## PE O-18:2_22:5

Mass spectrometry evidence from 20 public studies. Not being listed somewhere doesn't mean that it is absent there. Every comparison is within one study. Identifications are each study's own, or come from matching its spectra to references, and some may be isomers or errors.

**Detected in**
PANC-1 cells (Homo sapiens) [2 studies]
liver (Mus musculus) [2 studies]
whole body (Haemonchus contortus) [1 study]
K562 cells (Homo sapiens) [1 study]
tongue (Homo sapiens) [1 study]
blood plasma (Homo sapiens) [1 study]
A549 cells (Homo sapiens) [1 study]
A549 cells (Homo sapiens with Rickettsia parkeri) [1 study]
subcutaneous adipocytes (Homo sapiens) [1 study]
MIA PaCa-2 cells (Homo sapiens) [1 study]
blood (Homo sapiens) [1 study]
RCC4 cells (Homo sapiens) [1 study]
C2C12 cells (Mus musculus) [1 study]
adrenal gland (Mus musculus) [1 study]
brain (Mus musculus) [1 study]
brown adipose tissue (Mus musculus) [1 study]
ear skin (Mus musculus) [1 study]
eye (Mus musculus) [1 study]
kidney (Mus musculus) [1 study]
skeletal muscle (Mus musculus) [1 study]
small intestine (Mus musculus) [1 study]
testis (Mus musculus) [1 study]
white adipose tissue (Mus musculus) [1 study]
retina (Mus musculus) [1 study]
lung airways (Mus musculus) [1 study]
lung (Mus musculus) [1 study]
lung (Mus musculus with Mycobacterium tuberculosis) [1 study]
heart (Mus musculus) [1 study]
blood serum (Rattus norvegicus) [1 study]
hippocampus (Rattus norvegicus) [1 study]
gastrocnemius muscle (Rattus norvegicus) [1 study]
heart (Rattus norvegicus) [1 study]
kidney (Rattus norvegicus) [1 study]
lung (Rattus norvegicus) [1 study]
liver (Rattus norvegicus) [1 study]
optic chiasm (Xenopus laevis) [1 study]
optic tectum (Xenopus laevis) [1 study]

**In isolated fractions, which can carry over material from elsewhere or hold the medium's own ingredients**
skeletal muscle, mitochondria (Mus musculus) [1 study]

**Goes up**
brain of 8-10 week old male C57BL/6J mice | Fads2 knockout vs wild type | 2.7x (n=3)
brown adipose tissue of 8-10 week old male C57BL/6J mice | Fads2 knockout vs wild type | 1.8x (n=3)
ear skin of 8-10 week old male C57BL/6J mice | Fads2 knockout vs wild type | 2.2x (n=3)
eye of 8-10 week old male C57BL/6J mice | Fads2 knockout vs wild type | 1.8x (n=3)
liver of 8-10 week old male C57BL/6J mice | Fads2 knockout vs wild type | 1.7x (n=3)
skeletal muscle of 8-10 week old male C57BL/6J mice | Fads2 knockout vs wild type | 2.8x (n=3)